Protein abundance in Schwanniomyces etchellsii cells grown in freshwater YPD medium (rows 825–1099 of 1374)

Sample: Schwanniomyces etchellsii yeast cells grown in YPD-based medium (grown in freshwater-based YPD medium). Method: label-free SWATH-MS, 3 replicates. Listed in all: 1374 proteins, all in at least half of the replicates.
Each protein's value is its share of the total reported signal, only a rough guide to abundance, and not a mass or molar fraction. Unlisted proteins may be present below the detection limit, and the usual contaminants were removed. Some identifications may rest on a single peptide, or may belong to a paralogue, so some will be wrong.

A0A512U8Z7: 130 ppm; Sulfite reductase [NADPH] subunit beta (DEHA2F04972g) from Debaryomyces hansenii: 130 ppm; Threonine dehydratase (ILV1) from Komagataella phaffii: 130 ppm; Aminopeptidase (PGUG_02117) from Meyerozyma guilliermondii: 130 ppm; uS12 prolyl 3,4-dihydroxylase (TPA1) from Kluyveromyces marxianus: 130 ppm; Midasin (PGUG_03668) from Meyerozyma guilliermondii: 120 ppm; Aldehyde dehydrogenase acceptor (MPUL0B12450) from Metschnikowia aff.: 120 ppm; KLTH0A05302p (KLTH0A05302g) from Lachancea thermotolerans: 120 ppm; homocitrate synthase (CANINC_004725) from Pichia inconspicua: 120 ppm.
DNA-directed RNA polymerase subunit (RPO21) from Komagataella phaffii: 120 ppm; ENTH domain-containing protein (PGUG_00734) from Meyerozyma guilliermondii: 120 ppm; Ribose-5-phosphate isomerase (CANTEDRAFT_106592) from Candida tenuis: 120 ppm; 26S proteasome regulatory subunit 6B homolog (RPT3) from Scheffersomyces stipitis: 120 ppm; Pentafunctional AROM polypeptide (ARO1) from Wickerhamomyces ciferrii: 120 ppm; Translation elongation factor 1-alpha (A0A127X624) from Saturnispora sp. 14Y123: 120 ppm; Pyruvate carboxylase (Piso0_005188) from Pichia sorbitophila: 120 ppm; cAMP-dependent protein kinase regulatory subunit (PGUG_04936) from Meyerozyma guilliermondii: 120 ppm; ATPase V1 complex subunit H C-terminal domain-containing protein (PGUG_01084) from Meyerozyma guilliermondii: 120 ppm.
Tyrosine--tRNA ligase (Ecym_7114) from Eremothecium cymbalariae: 120 ppm; Mitochondrial pyruvate carrier (CLUG_01005) from Clavispora lusitaniae: 120 ppm; PRA1 family protein (B9J08_000603) from Candidozyma auris: 120 ppm; 60S ribosomal protein L10-A (AB675_11283) from Cyphellophora attinorum: 120 ppm; SIS domain-containing protein (PGUG_00671) from Meyerozyma guilliermondii: 120 ppm; Actin-related protein 3 (PGUG_00435) from Meyerozyma guilliermondii: 120 ppm; Eukaryotic translation initiation factor 3 subunit C (NIP1) from Candida tenuis: 120 ppm; rRNA adenine N(6)-methyltransferase (CLUG_03217) from Clavispora lusitaniae: 120 ppm; Serine/threonine-protein phosphatase (DEHA2D13134g) from Debaryomyces hansenii: 120 ppm.
DNA-directed RNA polymerases I, II, and III subunit RPABC3 (CLUG_03164) from Clavispora lusitaniae: 120 ppm; cysteine--tRNA ligase (CYR1) from Scheffersomyces stipitis: 120 ppm; Succinate--CoA ligase [ADP-forming] subunit alpha, mitochondrial (CANTEDRAFT_115799) from Candida tenuis: 120 ppm; J domain-containing protein (PGUG_04789) from Meyerozyma guilliermondii: 120 ppm; Cytochrome c oxidase subunit 2 (cox2) from Pichia sorbitophila: 120 ppm; 6-phosphofructo-2-kinase domain-containing protein (PGUG_01532) from Meyerozyma guilliermondii: 110 ppm; Lysine--tRNA ligase (krs1) from Schizosaccharomyces japonicus: 110 ppm; DNA-directed RNA polymerase subunit (PGUG_03709) from Meyerozyma guilliermondii: 110 ppm; DEHA2D12012p (DEHA2D12012g) from Debaryomyces hansenii: 110 ppm.
Importin-95 (PGUG_01152) from Meyerozyma guilliermondii: 110 ppm; DNA sliding clamp PCNA (POL30) from Scheffersomyces stipitis: 110 ppm; RuvB-like helicase (RVB1) from Scheffersomyces coipomensis: 110 ppm; Cys-Gly metallodipeptidase DUG1 (PGUG_03060) from Meyerozyma guilliermondii: 110 ppm; Ribosome assembly factor mrt4 (CTRG_05764) from Candida tropicalis: 110 ppm; EF-hand domain-containing protein (PGUG_00976) from Meyerozyma guilliermondii: 110 ppm; KLTH0C06556p (KLTH0C06556g) from Lachancea thermotolerans: 110 ppm; Acetyl-CoA acetyltransferase (AGOS_ADR165C) from Eremothecium gossypii: 110 ppm; Complex III subunit 9 (Piso0_002531) from Pichia sorbitophila: 110 ppm.
DEHA2E02574p (DEHA2E02574g) from Debaryomyces hansenii: 110 ppm; 60S ribosomal protein L12 (PGUG_00657) from Meyerozyma guilliermondii: 110 ppm; V-type proton ATPase subunit D (CANTEDRAFT_112996) from Candida tenuis: 110 ppm; 40S ribosomal protein S4 (RPS4B) from Komagataella phaffii: 110 ppm; Protein URE2 (Piso0_003970) from Pichia sorbitophila: 110 ppm; Glycerol-3-phosphate dehydrogenase (CLUG_03755) from Clavispora lusitaniae: 110 ppm; DNA-directed RNA polymerase subunit (Piso0_003410) from Pichia sorbitophila: 110 ppm; GTP-binding protein YPTC1 (PGUG_00754) from Meyerozyma guilliermondii: 110 ppm; DNA-directed RNA polymerase subunit beta (PGUG_04096) from Meyerozyma guilliermondii: 110 ppm.
Mitochondrial thiamine pyrophosphate carrier 1 (DIC1) from Scheffersomyces stipitis: 110 ppm; Protein HGH1 homolog (LELG_04215) from Lodderomyces elongisporus: 110 ppm; Ubiquitin-conjugating enzyme E2 1 (B9J08_003009) from Candidozyma auris: 110 ppm; Acetolactate synthase regulatory subunit (ILV6) from Scheffersomyces stipitis: 110 ppm; Proteasome alpha-type subunits domain-containing protein (NCAS0B00150) from Naumovozyma castellii: 110 ppm; Eukaryotic translation initiation factor 5B (CANINC_003475) from Pichia inconspicua: 110 ppm; MGS-like domain-containing protein (Kpol_1025p15) from Vanderwaltozyma polyspora: 110 ppm; Elongation factor 3 (B0A52_00210) from Exophiala mesophila: 110 ppm; Branched-chain-amino-acid aminotransferase (CORT_0A10430) from Candida orthopsilosis: 100 ppm.
Imidazole glycerol phosphate synthase hisHF (PGUG_00207) from Meyerozyma guilliermondii: 100 ppm; Electron transfer flavoprotein-ubiquinone oxidoreductase (Piso0_005517) from Pichia sorbitophila: 100 ppm; NADH-ubiquinone oxidoreductase subunit (CORT_0B03770) from Candida orthopsilosis: 100 ppm; Carbamoyl phosphate synthase arginine-specific large chain (HPODL_02867) from Ogataea parapolymorpha: 100 ppm; 26S proteasome regulatory subunit RPN2 (DEHA2B11022g) from Debaryomyces hansenii: 100 ppm; Phosphotransferase (MPUL0C03030) from Metschnikowia aff.: 100 ppm; Proteasome subunit alpha type (DEHA2G23562g) from Debaryomyces hansenii: 100 ppm; Multifunctional methyltransferase subunit trm112 (PGUG_01802) from Meyerozyma guilliermondii: 100 ppm; Pyruvate carboxylase (CLUG_02542) from Clavispora lusitaniae: 100 ppm.
Prohibitin (Piso0_000698) from Pichia sorbitophila: 100 ppm; ribose-phosphate diphosphokinase (DEHA2D17908g) from Debaryomyces hansenii: 100 ppm; Cox5 cytochrome oxidase subunit V (CORT_0A04240) from Candida orthopsilosis: 100 ppm; DnaJ-like heat-shock protein (YDJ1) from Cyberlindnera jadinii: 100 ppm; Elongation factor 1-beta (EFB1) from Kluyveromyces marxianus: 100 ppm; A0A512U7M4: 100 ppm; DEHA2F24156p (DEHA2F24156g) from Debaryomyces hansenii: 100 ppm; Sti1 protein (CORT_0E05680) from Candida orthopsilosis: 99 ppm; Glucose-6-phosphate 1-epimerase (TBLA0I01320) from Henningerozyma blattae: 99 ppm.
Transcription elongation factor Spt6 (CLUG_05931) from Clavispora lusitaniae: 99 ppm; 5-oxoprolinase (PGUG_05204) from Meyerozyma guilliermondii: 98 ppm; Xylitol dehydrogenase (B5TYI1) from Scheffersomyces shehatae: 98 ppm; ArsA/GET3 Anion-transporting ATPase-like domain-containing protein (CORT_0B09540) from Candida orthopsilosis: 97 ppm; TOM70 (PGUG_00791) from Meyerozyma guilliermondii: 97 ppm; Aldose reductase (GRE3) from Komagataella phaffii: 96 ppm; DEHA2F21384p (DEHA2F21384g) from Debaryomyces hansenii: 95 ppm; Adenosine 5'-monophosphoramidase HNT1 (G210_4177) from Candida maltosa: 94 ppm; A0A4S9Z7Q7: 94 ppm.
A0A510PC49: 93 ppm; Pyruvate dehydrogenase E1 component subunit alpha (KAFR0B02640) from Kazachstania africana: 93 ppm; Ureidoglycolate lyase (BRENAR_LOCUS4058) from Brettanomyces naardenensis: 93 ppm; 1,3-beta-glucan synthase (FKS1) from Meyerozyma guilliermondii: 93 ppm; Hsp70 hsp70 chaperone (CORT_0G00500) from Candida orthopsilosis: 92 ppm; Mitochondrial thiamine pyrophosphate carrier 1 (Piso0_004136) from Pichia sorbitophila: 92 ppm; Chorismate synthase (AROC) from Scheffersomyces stipitis: 92 ppm; Large ribosomal subunit protein uL23 (DEHA2E05104g) from Debaryomyces hansenii: 91 ppm; A0A512UN50: 90 ppm.
Malate dehydrogenase (PGUG_02579) from Meyerozyma guilliermondii: 90 ppm; P-type Na(+) transporter (ENA1) from Debaryomyces hansenii: 89 ppm; Small ribosomal subunit protein eS1 (RPS1) from Cyberlindnera jadinii: 89 ppm; Translation initiation factor eIF2B subunit beta (CTRG_01445) from Candida tropicalis: 88 ppm; Sulfite reductase [NADPH] subunit beta (KLTH0D17512g) from Lachancea thermotolerans: 88 ppm; Ypt6 protein (CORT_0D03070) from Candida orthopsilosis: 88 ppm; 5'-3' exoribonuclease 1 (CENPK1137D_3289) from Saccharomyces cerevisiae: 88 ppm; Glutamate synthase [NADH] (CLUG_03565) from Clavispora lusitaniae: 88 ppm; Eukaryotic peptide chain release factor GTP-binding subunit (LELG_02510) from Lodderomyces elongisporus: 87 ppm.
Enoyl reductase (ER) domain-containing protein (CAWG_04652) from Candida albicans: 87 ppm; 6-phosphogluconolactonase-like protein (PGUG_03564) from Meyerozyma guilliermondii: 87 ppm; Coatomer subunit alpha (PGUG_00574) from Meyerozyma guilliermondii: 86 ppm; H/ACA ribonucleoprotein complex subunit CBF5 (BON22_3843) from Cyberlindnera fabianii: 86 ppm; Guanine nucleotide-binding protein alpha-2 subunit (PGUG_00669) from Meyerozyma guilliermondii: 86 ppm; AP complex subunit sigma (vas2) from Schizosaccharomyces japonicus: 86 ppm; Mitogen-activated protein kinase (PGUG_05033) from Meyerozyma guilliermondii: 86 ppm; Vacuolar protein sorting-associated protein 1 (CLUG_00852) from Clavispora lusitaniae: 86 ppm; Aspartate protease (PGUG_04145) from Meyerozyma guilliermondii: 86 ppm.
thioredoxin-dependent peroxiredoxin (CANTEDRAFT_105702) from Candida tenuis: 84 ppm; Aldehyde dehydrogenase domain-containing protein (PGUG_00081) from Meyerozyma guilliermondii: 84 ppm; glutamine--tRNA ligase (DEHA2F22836g) from Debaryomyces hansenii: 83 ppm; Ketol-acid reductoisomerase, mitochondrial (G210_4045) from Candida maltosa: 83 ppm; Ribosomal protein L37 (PGUG_03309) from Meyerozyma guilliermondii: 82 ppm; Extragenic suppressor of kinetochore protein 1 (CTRG_05220) from Candida tropicalis: 81 ppm; cysteine--tRNA ligase (CYR1) from Wickerhamomyces ciferrii: 81 ppm; dolichyl-phosphate-mannose--protein mannosyltransferase (PGUG_01319) from Meyerozyma guilliermondii: 81 ppm; WD40 repeat (MPUL0C00170) from Metschnikowia aff.: 80 ppm.
VHS domain-containing protein (CTRG_04777) from Candida tropicalis: 79 ppm; GPI ethanolamine phosphate transferase 1 (G210_5739) from Candida maltosa: 79 ppm; dynamin GTPase (PGUG_01137) from Meyerozyma guilliermondii: 79 ppm; Bifunctional purine biosynthesis protein ADE17 (CTRG_00373) from Candida tropicalis: 79 ppm; Multifunctional tryptophan biosynthesis protein (PGUG_01763) from Meyerozyma guilliermondii: 78 ppm; fructose-2,6-bisphosphate 2-phosphatase (B0A52_00181) from Exophiala mesophila: 78 ppm; ABC multidrug transporter MDR2 (pfr1) from Paracoccidioides brasiliensis: 78 ppm; AMP-dependent synthetase/ligase domain-containing protein (CTRG_02563) from Candida tropicalis: 77 ppm; Actin-binding protein (PGUG_02391) from Meyerozyma guilliermondii: 77 ppm.
Ion-transporting P-type ATPase (SPF1) from Candida albicans: 77 ppm; Lysophospholipid acyltransferase (CLUG_04619) from Clavispora lusitaniae: 76 ppm; Protein transport protein SEC23 (CANTEDRAFT_96903) from Candida tenuis: 76 ppm; Signal recognition particle 54 kDa protein (Piso0_005471) from Pichia sorbitophila: 76 ppm; 2-oxoglutarate dehydrogenase, mitochondrial (KGD1) from Scheffersomyces stipitis: 76 ppm; tRNA (guanine-N(7)-)-methyltransferase (NDAI0E03330) from Naumovozyma dairenensis: 76 ppm; CCA tRNA nucleotidyltransferase, mitochondrial (CTRG_00060) from Candida tropicalis: 75 ppm; Translationally-controlled tumor protein homolog (PGUG_03256) from Meyerozyma guilliermondii: 75 ppm; Citrate synthase (PGUG_00307) from Meyerozyma guilliermondii: 75 ppm.
Glutamate synthase [NADH] (Cd36_06130) from Candida dubliniensis: 75 ppm; 2-isopropylmalate synthase (PGUG_03620) from Meyerozyma guilliermondii: 75 ppm; Fatty acid synthase subunit beta (KUCA_T00000182001) from Kuraishia capsulata: 74 ppm; Large ribosomal subunit protein uL14m (CORT_0E04890) from Candida orthopsilosis: 74 ppm; Clathrin heavy chain (G210_4665) from Candida maltosa: 74 ppm; Vacuolar protein sorting-associated protein 74 (PGUG_02719) from Meyerozyma guilliermondii: 73 ppm; Catalase (CANTEDRAFT_112614) from Candida tenuis: 73 ppm; Protein SLY1 (PGUG_04352) from Meyerozyma guilliermondii: 73 ppm; valine--tRNA ligase (CORT_0B05700) from Candida orthopsilosis: 73 ppm.
DNA-directed RNA polymerase subunit beta (CPAR2_301060) from Candida parapsilosis: 72 ppm; Adenine phosphoribosyltransferase (PGUG_04946) from Meyerozyma guilliermondii: 72 ppm; 60S ribosomal protein L18-A (LELG_02868) from Lodderomyces elongisporus: 72 ppm; LSM complex subunit LSM3 (LSM3) from Debaryomyces hansenii: 72 ppm; Coatomer subunit alpha (CPAR2_503180) from Candida parapsilosis: 72 ppm; Small ribosomal subunit protein bS18m (CANTEDRAFT_115429) from Candida tenuis: 72 ppm; Large ribosomal subunit protein uL3 (Piso0_005857) from Pichia sorbitophila: 72 ppm; Uncharacterized protein (PICST_88728) from Scheffersomyces stipitis: 71 ppm; Small ribosomal subunit protein uS9 (RPS16) from Scheffersomyces stipitis: 71 ppm.
D-xylose reductase [NAD(P)H] (CTRG_05978) from Candida tropicalis: 70 ppm; Proteasome subunit alpha type (PAS_chr4_0506) from Komagataella phaffii: 70 ppm; Transcription factor CBF/NF-Y/archaeal histone domain-containing protein (B9J08_000993) from Candidozyma auris: 70 ppm; Carbamoyl phosphate synthase arginine-specific large chain (BOH78_0312) from Pichia kudriavzevii: 70 ppm; Coatomer subunit beta' (PGUG_05787) from Meyerozyma guilliermondii: 70 ppm; Inositol-3-phosphate synthase (TPHA0A02880) from Tetrapisispora phaffii: 69 ppm; Ribosomal 60S subunit protein L10 (RPL10) from Sugiyamaella lignohabitans: 69 ppm; Malate synthase (MLS1.2) from Scheffersomyces stipitis: 69 ppm; Chitin biosynthesis protein CHS5 (PGUG_03845) from Meyerozyma guilliermondii: 69 ppm.
A0A512UA30: 69 ppm; Mitochondrial fission 1 protein (PGUG_00948) from Meyerozyma guilliermondii: 69 ppm; Terpene cyclase/mutase family member (PGUG_05319) from Meyerozyma guilliermondii: 68 ppm; MIF4G domain-containing protein (PGUG_03746) from Meyerozyma guilliermondii: 68 ppm; Rpl40b protein (CORT_0E01480) from Candida orthopsilosis: 68 ppm; Pyruvate decarboxylase (PGUG_03175) from Meyerozyma guilliermondii: 68 ppm; DNA mismatch repair protein MSH3 (PGUG_02306) from Meyerozyma guilliermondii: 68 ppm; Anthranilate phosphoribosyltransferase (CLUG_02990) from Clavispora lusitaniae: 67 ppm; Cell division control protein 10 (MPUL0G01740) from Metschnikowia aff.: 67 ppm.
pyridoxal 5'-phosphate synthase (HPODL_03693) from Ogataea parapolymorpha: 66 ppm; Eukaryotic translation initiation factor 6 (MPUL0F02110) from Metschnikowia aff.: 66 ppm; NADH dehydrogenase [ubiquinone] iron-sulfur protein 4, mitochondrial (Piso0_003362) from Pichia sorbitophila: 66 ppm; ATP synthase subunit 4 (Piso0_003978) from Pichia sorbitophila: 66 ppm; Glycerophosphodiester phosphodiesterase GDE1 (PGUG_03069) from Meyerozyma guilliermondii: 66 ppm; DNA-directed RNA polymerase II [13.6 kDa] subunit, putative (Cd36_00890) from Candida dubliniensis: 65 ppm; 60S ribosomal protein L44 (LELG_00675) from Lodderomyces elongisporus: 65 ppm; Ribosomal lysine N-methyltransferase 4 (PGUG_03343) from Meyerozyma guilliermondii: 65 ppm; Thioredoxin domain-containing protein (PGUG_01590) from Meyerozyma guilliermondii: 65 ppm.
Carbonic anhydrase (PGUG_01904) from Meyerozyma guilliermondii: 64 ppm; DNA-directed RNA polymerase II subunit RPB3 (CLUG_00875) from Clavispora lusitaniae: 64 ppm; 4-nitrophenylphosphatase (CORT_0A06000) from Candida orthopsilosis: 64 ppm; A0A512UBH4: 64 ppm; Amino acid transporter transmembrane domain-containing protein (PGUG_00636) from Meyerozyma guilliermondii: 63 ppm; 40S ribosomal protein S4 (RPS4) from Scheffersomyces stipitis: 63 ppm; Ribose-phosphate pyrophosphokinase 1 (DEHA2B08096g) from Debaryomyces hansenii: 63 ppm; Adenylyl cyclase-associated protein (PGUG_00333) from Meyerozyma guilliermondii: 63 ppm; Ribosomal protein L6 (CANTEDRAFT_116808) from Candida tenuis: 62 ppm.
Alanine--tRNA ligase (TPHA0H02750) from Tetrapisispora phaffii: 62 ppm; 3,4-dihydroxy-2-butanone 4-phosphate synthase (CLUG_04728) from Clavispora lusitaniae: 62 ppm; fumarate hydratase (PGUG_01341) from Meyerozyma guilliermondii: 61 ppm; Peptidyl-prolyl cis-trans isomerase (WICANDRAFT_81610) from Wickerhamomyces anomalus: 60 ppm; Heat shock protein SSA2 (CAWG_00963) from Candida albicans: 60 ppm; Proteasome subunit beta (PGUG_04586) from Meyerozyma guilliermondii: 60 ppm; Fructose-bisphosphate aldolase (PGUG_05240) from Meyerozyma guilliermondii: 60 ppm; RuvB-like helicase (KAFR0F01160) from Kazachstania africana: 59 ppm; non-chaperonin molecular chaperone ATPase (Cd36_33730) from Candida dubliniensis: 59 ppm.
TOG domain-containing protein (G210_4170) from Candida maltosa: 59 ppm; Ribosomal protein/NADH dehydrogenase domain-containing protein (PGUG_00372) from Meyerozyma guilliermondii: 58 ppm; Acetyl-CoA hydrolase (KLTH0H08338g) from Lachancea thermotolerans: 58 ppm; GTP-binding protein YPT1 (YPT1) from Kluyveromyces marxianus: 58 ppm; Transcription elongation factor SPT5 (PGUG_04943) from Meyerozyma guilliermondii: 57 ppm; ATP synthase subunit delta, mitochondrial (PGUG_05725) from Meyerozyma guilliermondii: 57 ppm; Ribosome assembly factor mrt4 (CANINC_000338) from Pichia inconspicua: 57 ppm; DEHA2A13420p (DEHA2A13420g) from Debaryomyces hansenii: 56 ppm; Large ribosomal subunit protein uL11m (DEHA2F03740g) from Debaryomyces hansenii: 56 ppm.
DNA-directed RNA polymerases I and III subunit RPAC1 (DEHA2C05654g) from Debaryomyces hansenii: 55 ppm; Translation termination factor eRF1 (ERF1) from Candida albicans: 55 ppm; Casein kinase II subunit beta (NDAI0D03620) from Naumovozyma dairenensis: 55 ppm; ABC transporter domain-containing protein (CANINC_000734) from Pichia inconspicua: 54 ppm; ATP-dependent 6-phosphofructokinase (PFK2) from Sugiyamaella lignohabitans: 54 ppm; Large ribosomal subunit protein uL4 C-terminal domain-containing protein (PGUG_02545) from Meyerozyma guilliermondii: 54 ppm; DEHA2B06094p (DEHA2B06094g) from Debaryomyces hansenii: 54 ppm; Glucosidase II subunit alpha (PGUG_02179) from Meyerozyma guilliermondii: 54 ppm; Nucleolar protein 58 (Piso0_000958) from Pichia sorbitophila: 53 ppm.
Uncharacterized protein (B0A52_07399) from Exophiala mesophila: 53 ppm; 40s ribosomal protein s14 (A0A0F7SJD1) from Phaffia rhodozyma: 53 ppm; Flavodoxin-like domain-containing protein (PGUG_04221) from Meyerozyma guilliermondii: 53 ppm; Serine hydroxymethyltransferase (Cd36_72980) from Candida dubliniensis: 52 ppm; Histone H2B (Piso0_005790) from Pichia sorbitophila: 52 ppm; glutamate synthase (NADH) (PGUG_04458) from Meyerozyma guilliermondii: 52 ppm; 60S ribosomal protein L11-A (PGUG_03990) from Meyerozyma guilliermondii: 51 ppm; Adenylate kinase (KAFR0E02630) from Kazachstania africana: 51 ppm; Rhodanese domain-containing protein (PGUG_04083) from Meyerozyma guilliermondii: 51 ppm.
Probable electron transfer flavoprotein subunit alpha (DEHA2F25278g) from Debaryomyces hansenii: 51 ppm; Uncharacterized protein (PGUG_05618) from Meyerozyma guilliermondii: 50 ppm; Glycerol-1-phosphate phosphohydrolase (CLUG_01893) from Clavispora lusitaniae: 50 ppm; BAR domain-containing protein (CTRG_03862) from Candida tropicalis: 50 ppm; Reduced viability upon starvation protein 161 (B9J08_001340) from Candidozyma auris: 50 ppm; Cell division control protein 10 (PGUG_04226) from Meyerozyma guilliermondii: 50 ppm; Glucose-6-phosphate 1-dehydrogenase (PGUG_03724) from Meyerozyma guilliermondii: 49 ppm; Translocase of outer membrane 40 kDa subunit (PGUG_04678) from Meyerozyma guilliermondii: 49 ppm; S6EBE9: 49 ppm.
Ubiquinone biosynthesis protein (PGUG_02850) from Meyerozyma guilliermondii: 49 ppm; Ubiquitin-conjugating enzyme E2 1 (PGUG_04018) from Meyerozyma guilliermondii: 49 ppm; Cysteine synthase 1 (CPAR2_300800) from Candida parapsilosis: 48 ppm; Dihydroxyacetone kinase (PGUG_00228) from Meyerozyma guilliermondii: 48 ppm; Elongation factor 3 (PGUG_00470) from Meyerozyma guilliermondii: 48 ppm; Urea amidolyase (LELG_01799) from Lodderomyces elongisporus: 47 ppm; Fatty acid synthase subunit beta (PGUG_02173) from Meyerozyma guilliermondii: 46 ppm; DEHA2G24640p (DEHA2G24640g) from Debaryomyces hansenii: 45 ppm; ADP/ATP translocase (PGUG_05700) from Meyerozyma guilliermondii: 45 ppm.
Deoxyhypusine synthase (CLUG_02668) from Clavispora lusitaniae: 45 ppm; ATP-dependent RNA helicase SUB2 (CORT_0E02230) from Candida orthopsilosis: 45 ppm; J domain-containing protein (LELG_04221) from Lodderomyces elongisporus: 45 ppm; H/ACA ribonucleoprotein complex subunit CBF5 (Piso0_001595) from Pichia sorbitophila: 45 ppm; MICOS complex subunit MIC12 (LELG_05403) from Lodderomyces elongisporus: 45 ppm; 3,4-dihydroxy-2-butanone 4-phosphate synthase (BOH78_1411) from Pichia kudriavzevii: 45 ppm; Coatomer subunit beta' (Piso0_004565) from Pichia sorbitophila: 44 ppm; Elongator complex protein 1 (IKI3) from Komagataella phaffii: 44 ppm; Uncharacterized protein (CORT_0A10160) from Candida orthopsilosis: 44 ppm.
Nadh-ubiquinone oxidoreductase b18-like subunit, putative (Cd36_04930) from Candida dubliniensis: 44 ppm; Ubiquitin carboxyl-terminal hydrolase 2 (PGUG_04777) from Meyerozyma guilliermondii: 44 ppm; Major facilitator superfamily (MFS) profile domain-containing protein (PGUG_05293) from Meyerozyma guilliermondii: 44 ppm; Dihydrolipoamide dehydrogenase-binding protein of pyruvate dehydrogenase complex (PDX1) from Candida albicans: 43 ppm; Dipeptidyl peptidase 3 (Kpol_1045p49) from Vanderwaltozyma polyspora: 43 ppm; nicotinamidase (PGUG_05623) from Meyerozyma guilliermondii: 43 ppm; methionine--tRNA ligase (KAFR0B01530) from Kazachstania africana: 43 ppm; Mitochondrial import inner membrane translocase subunit (PGUG_02414) from Meyerozyma guilliermondii: 43 ppm; A0A512U616: 42 ppm.
Ran GTPase-activating protein 1 (PGUG_00648) from Meyerozyma guilliermondii: 42 ppm; RuvB-like helicase (CORT_0H01800) from Candida orthopsilosis: 42 ppm; A0A512UMC6: 42 ppm; Succinate-semialdehyde dehydrogenase (LELG_01584) from Lodderomyces elongisporus: 42 ppm; Mitochondrial fission 1 protein (WICANDRAFT_81022) from Wickerhamomyces anomalus: 41 ppm.